Vldlr (Very low-density lipoprotein receptor) in Rattus norvegicus

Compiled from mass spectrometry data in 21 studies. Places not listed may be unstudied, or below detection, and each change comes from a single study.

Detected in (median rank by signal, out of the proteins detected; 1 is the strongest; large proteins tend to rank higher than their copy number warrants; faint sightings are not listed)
* cardiac fibroblasts [rank 1000 of 2800 (1 study)]
* cardiomyocytes [rank 1700 of 4000 (3 studies, 1500 to 2600)]
* lateral septum [rank 1700 of 3800 (1 study)]
* heart ventricle [rank 1500 of 2100 (1 study)]
* left atrium [rank 2400 of 5600 (1 study)]
* right atrium [rank 2500 of 5700 (1 study)]
* frontal cortex [rank 2800 of 6700 (1 study)]
* hippocampus [rank 3100 of 6800 (4 studies, 2900 to 3600)]
* heart [rank 3000 of 6400 (3 studies, 2200 to 3200)]
* spinal cord [rank 3000 of 6200 (3 studies, 1700 to 3300)]
* left ventricle [rank 2900 of 5400 (1 study)]
* atrial cardiomyocytes [rank 2700 of 4400 (1 study)]
* right ventricle [rank 3100 of 5300 (1 study)]
* INS-1E cells [rank 4400 of 10000 (1 study)]

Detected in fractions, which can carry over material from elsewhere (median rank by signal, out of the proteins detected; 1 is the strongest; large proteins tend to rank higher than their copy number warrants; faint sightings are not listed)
* L6 myoblasts, membranes [rank 960 of 6200 (1 study)]

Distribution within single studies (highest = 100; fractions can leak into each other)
* fractions of INS-1E cells: nucleus 100, membranes 74, whole 56, cytoplasm 10

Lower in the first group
* 1 day of differentiation vs undifferentiated myoblasts [membrane-enriched fraction of rat L6 myoblast cell line differentiated into myotubes]: 1.7× (n=3)
* 3 days of differentiation vs undifferentiated myoblasts [membrane-enriched fraction of rat L6 myoblast cell line differentiated into myotubes]: 2.7× (n=3)
* 7-day myotubes vs undifferentiated myoblasts [membrane-enriched fraction of rat L6 myoblast cell line differentiated into myotubes]: 3.3× (n=3)
* Tbx18 transduction vs GFP transduction [neonatal rat ventricular myocytes in culture]: 1.7× (n=5)

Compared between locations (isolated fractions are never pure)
* cardiac fibroblasts vs cardiomyocytes [Rattus norvegicus]: 2.1× higher (n=3)
* cytoplasm vs total lysate [Rattus norvegicus INS-1E cells]: 8.6× lower (n=3)
* nucleus vs total lysate [Rattus norvegicus INS-1E cells]: 1.7× higher (n=3)
* right atrium vs right ventricle [heart tissue of rats]: 1.8× higher (n=3)